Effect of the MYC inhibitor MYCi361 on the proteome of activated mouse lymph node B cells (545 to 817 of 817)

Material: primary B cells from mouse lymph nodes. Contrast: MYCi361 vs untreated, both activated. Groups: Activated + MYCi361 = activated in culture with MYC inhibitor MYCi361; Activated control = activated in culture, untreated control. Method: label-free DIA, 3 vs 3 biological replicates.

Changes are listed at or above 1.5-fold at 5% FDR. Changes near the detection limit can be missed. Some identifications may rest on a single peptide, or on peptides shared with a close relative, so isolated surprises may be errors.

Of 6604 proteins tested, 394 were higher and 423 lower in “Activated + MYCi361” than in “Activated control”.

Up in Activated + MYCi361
Ca2 (Carbonic anhydrase 2) [1.7-fold, 3/3 agree]
Glipr2 (Golgi-associated plant pathogenesis-related protein 1) [1.7-fold, 3/3 agree]
Prkaa1 (5'-AMP-activated protein kinase catalytic subunit alpha-1) [1.7-fold, 3/3 agree]
Rps6ka5 (Ribosomal protein S6 kinase alpha-5) [1.7-fold, 3/3 agree]
Tpi1 (Triosephosphate isomerase) [1.7-fold, 3/3 agree]
C4b (Complement C4-B) [1.6-fold, 3/3 agree]
Cd47 (Leukocyte surface antigen CD47) [1.6-fold, 3/3 agree]
Fyn (Tyrosine-protein kinase Fyn) [1.6-fold, 3/3 agree]
Dffb (DNA fragmentation factor subunit beta) [1.6-fold, 3/3 agree]
Nfyc (Nuclear transcription factor Y subunit gamma) [1.6-fold, 3/3 agree]
Fam104a (A2A6Family with sequence similarity 104, member A) [1.6-fold, 3/3 agree]
Scrn3 (Secernin-3) [1.6-fold, 3/3 agree]
Itgb3 (Integrin beta-3) [1.6-fold, 3/3 agree]
Trp53i11 (Tumor protein p53-inducible protein 11) [1.6-fold, 3/3 agree]
Slc12a6 (Solute carrier family 12 member 6) [1.6-fold, 3/3 agree]
Actbl2 (Beta-actin-like protein 2) [1.6-fold, 3/3 agree]
Ptpn12 (Tyrosine-protein phosphatase non-receptor type 12) [1.6-fold, 3/3 agree]
Eipr1 (EARP and GARP complex-interacting protein 1) [1.6-fold, 3/3 agree]
Acta2 (Actin, aortic smooth muscle) [1.6-fold, 3/3 agree]
Ftl1 (Ferritin light chain 1) [1.6-fold, 3/3 agree]
Mlycd (Malonyl-CoA decarboxylase, mitochondrial) [1.6-fold, 3/3 agree]
Anxa4 (Annexin A4) [1.6-fold, 3/3 agree]
Nars2 (Asparaginyl-tRNA synthetase) [1.6-fold, 3/3 agree]
Slc25a30 (Kidney mitochondrial carrier protein 1) [1.6-fold, 3/3 agree]
Ptgr3 (Prostaglandin reductase-3) [1.6-fold, 3/3 agree]
Ceacam1 (Cell adhesion molecule CEACAM1) [1.6-fold, 3/3 agree]
Ephx1 (Epoxide hydrolase 1) [1.6-fold, 3/3 agree]
Wdr91 (WD repeat-containing protein 91) [1.6-fold, 3/3 agree]
Cep250 (Centrosome-associated protein CEP250) [1.6-fold, 3/3 agree]
Cat (Catalase) [1.6-fold, 3/3 agree]
Rab5b (Ras-related protein Rab-5B) [1.6-fold, 3/3 agree]
Cd22 (B-cell receptor CD22) [1.6-fold, 3/3 agree]
Vim (Vimentin) [1.6-fold, 3/3 agree]
Cd81 (CD81 antigen) [1.6-fold, 3/3 agree]
Grhpr (Glyoxylate reductase/hydroxypyruvate reductase) [1.6-fold, 3/3 agree]
Atp8a1 (Phospholipid-transporting ATPase IA) [1.6-fold, 3/3 agree]
Acad10 (Acyl-CoA dehydrogenase family member 10) [1.6-fold, 3/3 agree]
Naxd (ATP-dependent (S)-NAD(P)H-hydrate dehydratase) [1.6-fold, 3/3 agree]
Rasgrp2 (RAS guanyl-releasing protein 2) [1.6-fold, 3/3 agree]
Plgrkt (Plasminogen receptor (KT)) [1.6-fold, 3/3 agree]
Gnpda2 (Glucosamine-6-phosphate deaminase 2) [1.6-fold, 3/3 agree]
Clybl (Citramalyl-CoA lyase, mitochondrial) [1.6-fold, 3/3 agree]
Cdk5 (Cyclin-dependent kinase 5) [1.6-fold, 3/3 agree]
Mecp2 (Methyl-CpG-binding protein 2) [1.6-fold, 3/3 agree]
Cobll1 (Cordon-bleu protein-like 1) [1.6-fold, 3/3 agree]
Adap1 (E9ArfGAP with dual PH domains 1) [1.6-fold, 3/3 agree]
Samhd1 (Deoxynucleoside triphosphate triphosphohydrolase SAMHD1) [1.6-fold, 3/3 agree]
Opa3 (Optic atrophy 3 protein homolog) [1.6-fold, 3/3 agree]
Satb1 (DNA-binding protein SATB1) [1.6-fold, 3/3 agree]
Arhgap4 (Q80Rho GTPase activating protein 4) [1.6-fold, 3/3 agree]
Hmgb2 (High mobility group protein B2) [1.6-fold, 3/3 agree]
Rassf5 (Ras association domain-containing protein 5) [1.6-fold, 3/3 agree]
Daxx (Death domain-associated protein 6) [1.6-fold, 3/3 agree]
Slc2a1 (Solute carrier family 2, facilitated glucose transporter member 1) [1.6-fold, 3/3 agree]
Clic4 (Chloride intracellular channel protein 4) [1.6-fold, 3/3 agree]
Cenpc (Centromere protein C) [1.6-fold, 3/3 agree]
Sfn (14-3-3 protein sigma) [1.6-fold, 3/3 agree]
Nipsnap3b (Protein NipSnap homolog 3B) [1.6-fold, 3/3 agree]
Hide1 (Protein HIDE1) [1.6-fold, 3/3 agree]
Epn1 (Epsin-1) [1.6-fold, 3/3 agree]
Cirbp (Cold-inducible RNA-binding protein) [1.6-fold, 3/3 agree]
Gimap7 (Q8GTPase, IMAP family member 7) [1.6-fold, 3/3 agree]
Pfkl (ATP-dependent 6-phosphofructokinase, liver type) [1.6-fold, 3/3 agree]
Hpgds (Hematopoietic prostaglandin D synthase) [1.6-fold, 3/3 agree]
Usb1 (U6 snRNA phosphodiesterase 1) [1.6-fold, 3/3 agree]
Got1 (Aspartate aminotransferase, cytoplasmic) [1.6-fold, 3/3 agree]
Macroh2a1 (Core histone macro-H2A.1) [1.6-fold, 3/3 agree]
Ifi30 (Gamma-interferon-inducible lysosomal thiol reductase) [1.6-fold, 3/3 agree]
Arhgap45 (Rho GTPase-activating protein 45) [1.6-fold, 3/3 agree]
Sfxn3 (Sideroflexin-3) [1.6-fold, 3/3 agree]
Isoc2a (Isochorismatase domain-containing protein 2A) [1.6-fold, 3/3 agree]
Efr3a (Protein EFR3 homolog A) [1.6-fold, 3/3 agree]
Nipsnap2 (Protein NipSnap homolog 2) [1.6-fold, 3/3 agree]
Flna (Filamin-A) [1.5-fold, 3/3 agree]
Ptk2 (Focal adhesion kinase 1) [1.5-fold, 3/3 agree]
Nagk (N-acetyl-D-glucosamine kinase) [1.5-fold, 3/3 agree]
Evi2b (Protein EVI2B) [1.5-fold, 3/3 agree]
Irak4 (Interleukin-1 receptor-associated kinase 4) [1.5-fold, 3/3 agree]
Pcif1 (mRNA (2'-O-methyladenosine-N(6)-)-methyltransferase) [1.5-fold, 3/3 agree]
Coro7 (Coronin-7) [1.5-fold, 3/3 agree]
Vrk3 (Serine/threonine-protein kinase VRK3) [1.5-fold, 3/3 agree]
Nfxl1 (E9Q8Nuclear transcription factor, X-box binding-like 1) [1.5-fold, 3/3 agree]
Tut7 (Terminal uridylyltransferase 7) [1.5-fold, 3/3 agree]
Sypl1 (Synaptophysin-like protein 1) [1.5-fold, 3/3 agree]
Bin1 (Myc box-dependent-interacting protein 1) [1.5-fold, 3/3 agree]
Ptgr2 (Prostaglandin reductase 2) [1.5-fold, 3/3 agree]
Psph (Phosphoserine phosphatase) [1.5-fold, 3/3 agree]
Sod2 (Superoxide dismutase [Mn], mitochondrial) [1.5-fold, 3/3 agree]
Cds2 (Phosphatidate cytidylyltransferase 2) [1.5-fold, 3/3 agree]
Tmx4 (Thioredoxin-related transmembrane protein 4) [1.5-fold, 3/3 agree]
Gdi1 (Rab GDP dissociation inhibitor alpha) [1.5-fold, 3/3 agree]
Stk10 (Serine/threonine-protein kinase 10) [1.5-fold, 3/3 agree]
Flywch1 (FLYWCH-type zinc finger-containing protein 1) [1.5-fold, 3/3 agree]
Aldh1b1 (Aldehyde dehydrogenase X, mitochondrial) [1.5-fold, 3/3 agree]
Hax1 (HCLS1-associated protein X-1) [1.5-fold, 3/3 agree]
Cyfip1 (Cytoplasmic FMR1-interacting protein 1) [1.5-fold, 3/3 agree]
Alb (Albumin) [1.5-fold, 3/3 agree]
Sgpl1 (Sphingosine-1-phosphate lyase 1) [1.5-fold, 3/3 agree]
Ddah2 (Putative hydrolase DDAH2) [1.5-fold, 3/3 agree]
Gbe1 (1,4-alpha-glucan-branching enzyme) [1.5-fold, 3/3 agree]
Cmas (N-acylneuraminate cytidylyltransferase) [1.5-fold, 3/3 agree]
Kdm3a (Lysine-specific demethylase 3A) [1.5-fold, 3/3 agree]
H1-2 (Histone H1.2) [1.5-fold, 3/3 agree]
H2-D1 (H-2 class I histocompatibility antigen, D-B alpha chain) [1.5-fold, 3/3 agree]
Parp1 (Poly [ADP-ribose] polymerase 1) [1.5-fold, 3/3 agree]
Bphl (Serine hydrolase BPHL) [1.5-fold, 3/3 agree]
Hsd17b11 (Estradiol 17-beta-dehydrogenase 11) [1.5-fold, 3/3 agree]
Slc7a5 (Large neutral amino acids transporter small subunit 1) [1.5-fold, 3/3 agree]
Cpne1 (Copine-1) [1.5-fold, 3/3 agree]
Cutc (Copper homeostasis protein cutC homolog) [1.5-fold, 3/3 agree]
Man2c1 (Alpha-mannosidase 2C1) [1.5-fold, 3/3 agree]
Chtop (Chromatin target of PRMT1 protein) [1.5-fold, 3/3 agree]
Hmgb1 (High mobility group protein B1) [1.5-fold, 3/3 agree]
Dock8 (Dedicator of cytokinesis protein 8) [1.5-fold, 3/3 agree]
Stx12 (Syntaxin-12) [1.5-fold, 3/3 agree]
Krtcap2 (Dolichyl-diphosphooligosaccharide--protein glycosyltransferase subunit KCP2) [1.5-fold, 3/3 agree]
Ablim1 (Actin-binding LIM protein 1) [1.5-fold, 3/3 agree]
Avl9 (Late secretory pathway protein AVL9 homolog) [1.5-fold, 3/3 agree]
Gpx4 (Phospholipid hydroperoxide glutathione peroxidase GPX4) [1.5-fold, 3/3 agree]
Clcn7 (H(+)/Cl(-) exchange transporter 7) [1.5-fold, 3/3 agree]
Gyg1 (Glycogenin-1) [1.5-fold, 3/3 agree]
Htra2 (Serine protease HTRA2, mitochondrial) [1.5-fold, 3/3 agree]

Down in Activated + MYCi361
Pomp (Proteasome maturation protein) [1.7-fold, 3/3 agree]
Eral1 (GTPase Era, mitochondrial) [1.7-fold, 3/3 agree]
Mzb1 (Marginal zone B- and B1-cell-specific protein) [1.7-fold, 3/3 agree]
Pdia6 (Protein disulfide-isomerase A6) [1.7-fold, 3/3 agree]
Rps27 (Small ribosomal subunit protein eS27) [1.7-fold, 3/3 agree]
Galnt2 (Polypeptide N-acetylgalactosaminyltransferase 2) [1.7-fold, 3/3 agree]
Rara (Retinoic acid receptor alpha) [1.7-fold, 3/3 agree]
Cstf2t (Cleavage stimulation factor subunit 2 tau variant) [1.7-fold, 3/3 agree]
Nacc1 (Nucleus accumbens-associated protein 1) [1.7-fold, 3/3 agree]
Mkln1 (Muskelin) [1.7-fold, 3/3 agree]
Ndufaf2 (NADH dehydrogenase [ubiquinone] 1 alpha subcomplex assembly factor 2) [1.7-fold, 3/3 agree]
Lin37 (Protein lin-37 homolog) [1.7-fold, 3/3 agree]
Stmn1 (Stathmin) [1.7-fold, 3/3 agree]
Fam98a (Protein FAM98A) [1.7-fold, 3/3 agree]
Fundc2 (FUN14 domain-containing protein 2) [1.7-fold, 3/3 agree]
Stau1 (Double-stranded RNA-binding protein Staufen homolog 1) [1.7-fold, 3/3 agree]
Rrp1 (Ribosomal RNA processing protein 1 homolog A) [1.7-fold, 3/3 agree]
Oxa1l (Mitochondrial inner membrane protein OXA1L) [1.7-fold, 3/3 agree]
Gon4l (GON-4-like protein) [1.7-fold, 3/3 agree]
Sfr1 (Swi5-dependent recombination DNA repair protein 1 homolog) [1.7-fold, 3/3 agree]
Lman2 (Vesicular integral-membrane protein VIP36) [1.7-fold, 3/3 agree]
Ctsz (Cathepsin Z) [1.7-fold, 3/3 agree]
Inf2 (Inverted formin-2) [1.6-fold, 3/3 agree]
Dnajb11 (DnaJ homolog subfamily B member 11) [1.6-fold, 3/3 agree]
Mettl13 (eEF1A lysine and N-terminal methyltransferase) [1.6-fold, 3/3 agree]
Pdp2 ([Pyruvate dehydrogenase [acetyl-transferring]]-phosphatase 2, mitochondrial) [1.6-fold, 3/3 agree]
Hsp90b1 (Endoplasmin) [1.6-fold, 3/3 agree]
Focad (Focadhesin) [1.6-fold, 3/3 agree]
Elp6 (Elongator complex protein 6) [1.6-fold, 3/3 agree]
Ssna1 (Microtubule nucleation factor SSNA1) [1.6-fold, 3/3 agree]
Smg7 (Nonsense-mediated mRNA decay factor SMG7) [1.6-fold, 3/3 agree]
Mrpl18 (Large ribosomal subunit protein uL18m) [1.6-fold, 3/3 agree]
Mrpl20 (Large ribosomal subunit protein bL20m) [1.6-fold, 3/3 agree]
Rbm15b (Putative RNA-binding protein 15B) [1.6-fold, 3/3 agree]
Pip4p2 (Type 2 phosphatidylinositol 4,5-bisphosphate 4-phosphatase) [1.6-fold, 3/3 agree]
Rps6 (Small ribosomal subunit protein eS6) [1.6-fold, 3/3 agree]
Ptpn18 (Tyrosine-protein phosphatase non-receptor type 18) [1.6-fold, 3/3 agree]
Tubb2a (Tubulin beta-2A chain) [1.6-fold, 3/3 agree]
Rps2 (Small ribosomal subunit protein uS5) [1.6-fold, 3/3 agree]
Stard4 (StAR-related lipid transfer protein 4) [1.6-fold, 3/3 agree]
Mettl5 (rRNA N(6)-adenosine-methyltransferase METTL5) [1.6-fold, 3/3 agree]
Mrpl57 (Large ribosomal subunit protein mL63) [1.6-fold, 3/3 agree]
Txlna (Alpha-taxilin) [1.6-fold, 3/3 agree]
Hdlbp (Vigilin) [1.6-fold, 3/3 agree]
Mrpl1 (Large ribosomal subunit protein uL1m) [1.6-fold, 3/3 agree]
Caprin1 (Caprin-1) [1.6-fold, 3/3 agree]
Pmm1 (Phosphomannomutase 1) [1.6-fold, 3/3 agree]
Rps17 (Small ribosomal subunit protein eS17) [1.6-fold, 3/3 agree]
Shq1 (Protein SHQ1 homolog) [1.6-fold, 3/3 agree]
Cnpy3 (Protein canopy homolog 3) [1.6-fold, 3/3 agree]
Anapc4 (Anaphase-promoting complex subunit 4) [1.6-fold, 3/3 agree]
Eif3g (Eukaryotic translation initiation factor 3 subunit G) [1.6-fold, 3/3 agree]
Polr3g (DNA-directed RNA polymerase III subunit RPC7) [1.6-fold, 3/3 agree]
Phax (Phosphorylated adapter RNA export protein) [1.6-fold, 3/3 agree]
Man2a1 (Alpha-mannosidase 2) [1.6-fold, 3/3 agree]
Naa40 (N-alpha-acetyltransferase 40) [1.6-fold, 3/3 agree]
Birc6 (Dual E2 ubiquitin-conjugating enzyme/E3 ubiquitin-protein ligase BIRC6) [1.6-fold, 3/3 agree]
Rbis (Ribosomal biogenesis factor) [1.6-fold, 3/3 agree]
Rsl24d1 (Probable ribosome biogenesis protein RLP24) [1.6-fold, 3/3 agree]
Txnrd3 (Thioredoxin reductase 3) [1.6-fold, 3/3 agree]
Nasp (Nuclear autoantigenic sperm protein) [1.6-fold, 3/3 agree]
Heatr3 (HEAT repeat-containing protein 3) [1.6-fold, 3/3 agree]
Slx9 (Ribosome biogenesis protein SLX9 homolog) [1.6-fold, 3/3 agree]
Rpl27a (Large ribosomal subunit protein uL15) [1.6-fold, 3/3 agree]
Tubb5 (Tubulin beta-5 chain) [1.6-fold, 3/3 agree]
Rrp1b (Ribosomal RNA processing protein 1 homolog B) [1.6-fold, 3/3 agree]
Ybx1 (Y-box-binding protein 1) [1.6-fold, 3/3 agree]
Ccdc167 (Coiled-coil domain-containing protein 167) [1.6-fold, 3/3 agree]
Gpatch4 (G patch domain-containing protein 4) [1.6-fold, 3/3 agree]
Golph3l (Golgi phosphoprotein 3-like) [1.6-fold, 3/3 agree]
Lck (Proto-oncogene tyrosine-protein kinase LCK) [1.6-fold, 3/3 agree]
Baiap2 (BAR/IMD domain-containing adapter protein 2) [1.6-fold, 3/3 agree]
Lyar (Cell growth-regulating nucleolar protein) [1.6-fold, 3/3 agree]
Ambra1 (Activating molecule in BECN1-regulated autophagy protein 1) [1.6-fold, 3/3 agree]
Impdh2 (Inosine-5'-monophosphate dehydrogenase 2) [1.6-fold, 3/3 agree]
Mat2a (S-adenosylmethionine synthase isoform type-2) [1.6-fold, 3/3 agree]
Eef1d (Elongation factor 1-delta) [1.6-fold, 3/3 agree]
Rpl35 (Large ribosomal subunit protein uL29) [1.6-fold, 3/3 agree]
Eapp (E2F-associated phosphoprotein) [1.6-fold, 3/3 agree]
Pelo (Protein pelota homolog) [1.6-fold, 3/3 agree]
Ankmy2 (Ankyrin repeat and MYND domain-containing protein 2) [1.6-fold, 3/3 agree]
Taf12 (Transcription initiation factor TFIID subunit 12) [1.6-fold, 3/3 agree]
Rps11 (Small ribosomal subunit protein uS17) [1.6-fold, 3/3 agree]
Polg (DNA polymerase subunit gamma-1) [1.6-fold, 3/3 agree]
Mrrf (Ribosome-recycling factor, mitochondrial) [1.6-fold, 3/3 agree]
Memo1 (Protein MEMO1) [1.6-fold, 3/3 agree]
Sumf2 (Inactive C-alpha-formylglycine-generating enzyme 2) [1.6-fold, 3/3 agree]
Eif1ax (Eukaryotic translation initiation factor 1A, X-chromosomal) [1.6-fold, 3/3 agree]
Rps5 (Small ribosomal subunit protein uS7) [1.6-fold, 3/3 agree]
Rps7 (Small ribosomal subunit protein eS7) [1.6-fold, 3/3 agree]
Coq7 (NADPH-dependent 3-demethoxyubiquinone 3-hydroxylase, mitochondrial) [1.6-fold, 3/3 agree]
Txndc5 (Thioredoxin domain-containing protein 5) [1.6-fold, 3/3 agree]
Calu (Calumenin) [1.6-fold, 3/3 agree]
Nde1 (Nuclear distribution protein nudE homolog 1) [1.6-fold, 3/3 agree]
Dnajc16 (DnaJ homolog subfamily C member 16) [1.6-fold, 3/3 agree]
Bend3 (BEN domain-containing protein 3) [1.6-fold, 3/3 agree]
Pola2 (DNA polymerase alpha subunit B) [1.6-fold, 3/3 agree]
Polr1c (DNA-directed RNA polymerases I and III subunit RPAC1) [1.6-fold, 3/3 agree]
Nom1 (Nucleolar MIF4G domain-containing protein 1) [1.6-fold, 3/3 agree]
Ddx20 (Probable ATP-dependent RNA helicase DDX20) [1.6-fold, 3/3 agree]
Ipo7 (Importin-7) [1.6-fold, 3/3 agree]
Ncbp2as2 (A0A0J9RIKEN cDNA 0610012G03 gene) [1.5-fold, 3/3 agree]
Ftsj3 (pre-rRNA 2'-O-ribose RNA methyltransferase FTSJ3) [1.5-fold, 3/3 agree]
Nptn (Neuroplastin) [1.5-fold, 3/3 agree]
Ipo11 (Importin-11) [1.5-fold, 3/3 agree]
Ammecr1 (Nuclear protein AMMECR1) [1.5-fold, 3/3 agree]
Arpp19 (cAMP-regulated phosphoprotein 19) [1.5-fold, 3/3 agree]
Kdm2b (Lysine-specific demethylase 2B) [1.5-fold, 3/3 agree]
Paat (ATPase PAAT) [1.5-fold, 3/3 agree]
Setd3 (Actin-histidine N-methyltransferase) [1.5-fold, 3/3 agree]
Baz2a (Bromodomain adjacent to zinc finger domain protein 2A) [1.5-fold, 3/3 agree]
Rps9 (Small ribosomal subunit protein uS4) [1.5-fold, 3/3 agree]
Psme3 (Proteasome activator complex subunit 3) [1.5-fold, 3/3 agree]
Gemin2 (Gem-associated protein 2) [1.5-fold, 3/3 agree]
Creg1 (Protein CREG1) [1.5-fold, 3/3 agree]
Ktn1 (Kinectin) [1.5-fold, 3/3 agree]
Cuedc2 (CUE domain-containing protein 2) [1.5-fold, 3/3 agree]
Ddx24 (ATP-dependent RNA helicase DDX24) [1.5-fold, 3/3 agree]
Nap1l1 (Nucleosome assembly protein 1-like 1) [1.5-fold, 3/3 agree]
Umps (Uridine 5'-monophosphate synthase) [1.5-fold, 3/3 agree]
Med7 (Mediator of RNA polymerase II transcription subunit 7) [1.5-fold, 3/3 agree]
Mrps18c (Small ribosomal subunit protein bS18m) [1.5-fold, 3/3 agree]
Rpl32 (Large ribosomal subunit protein eL32) [1.5-fold, 3/3 agree]
Ciao2a (Cytosolic iron-sulfur assembly component 2A) [1.5-fold, 3/3 agree]
Tmem126a (Transmembrane protein 126A) [1.5-fold, 3/3 agree]
Rps18 (Small ribosomal subunit protein uS13) [1.5-fold, 3/3 agree]
Kars1 (Lysine--tRNA ligase) [1.5-fold, 3/3 agree]
Unc93b1 (Protein unc-93 homolog B1) [1.5-fold, 3/3 agree]
Orc4 (Origin recognition complex subunit 4) [1.5-fold, 3/3 agree]
Grap (GRB2-related adapter protein) [1.5-fold, 3/3 agree]
Rsl1d1 (Ribosomal L1 domain-containing protein 1) [1.5-fold, 3/3 agree]
Noc3l (Nucleolar complex protein 3 homolog) [1.5-fold, 3/3 agree]
Rif1 (Telomere-associated protein RIF1) [1.5-fold, 3/3 agree]
Mapre2 (Microtubule-associated protein RP/EB family member 2) [1.5-fold, 3/3 agree]
Pus10 (tRNA pseudouridine synthase Pus10) [1.5-fold, 3/3 agree]
Rps20 (Small ribosomal subunit protein uS10) [1.5-fold, 3/3 agree]
Rpl26 (Large ribosomal subunit protein uL24) [1.5-fold, 3/3 agree]
Rps3 (Small ribosomal subunit protein uS3) [1.5-fold, 3/3 agree]
Cdk2 (Cyclin-dependent kinase 2) [1.5-fold, 3/3 agree]
Rpl13 (Large ribosomal subunit protein eL13) [1.5-fold, 3/3 agree]
Pdcd11 (Protein RRP5 homolog) [1.5-fold, 3/3 agree]
Gigyf2 (GRB10-interacting GYF protein 2) [1.5-fold, 3/3 agree]
Elp4 (Elongator complex protein 4) [1.5-fold, 3/3 agree]
Rps8 (Small ribosomal subunit protein eS8) [1.5-fold, 3/3 agree]
Paics (Bifunctional phosphoribosylaminoimidazole carboxylase/phosphoribosylaminoimidazole succinocarboxamide synthetase) [1.5-fold, 3/3 agree]
Ddx51 (ATP-dependent RNA helicase DDX51) [1.5-fold, 3/3 agree]
Mrpl11 (Large ribosomal subunit protein uL11m) [1.5-fold, 3/3 agree]
Naa50 (N-alpha-acetyltransferase 50) [1.5-fold, 3/3 agree]
Gemin5 (Gem-associated protein 5) [1.5-fold, 3/3 agree]
Rps15 (Small ribosomal subunit protein uS19) [1.5-fold, 3/3 agree]
Metap2 (Methionine aminopeptidase 2) [1.5-fold, 3/3 agree]